Title: Purine nucleoside phosphorylase (SAOUHSC_01152), Staphylococcus aureus

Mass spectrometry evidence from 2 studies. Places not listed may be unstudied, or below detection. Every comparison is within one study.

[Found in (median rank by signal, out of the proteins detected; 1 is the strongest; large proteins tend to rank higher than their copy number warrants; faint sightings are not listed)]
* cultured cells [no. 910 of 1500 (1 study)]

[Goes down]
* monensin-resistant mutant 2 vs susceptible parent strain, in Staphylococcus aureus USA300 JE2 strains grown in Mueller-Hinton broth: 1.6× (n=2)
* monensin-resistant mutant 4 vs susceptible parent strain, in Staphylococcus aureus USA300 JE2 strains grown in Mueller-Hinton broth: 1.4× (n=2)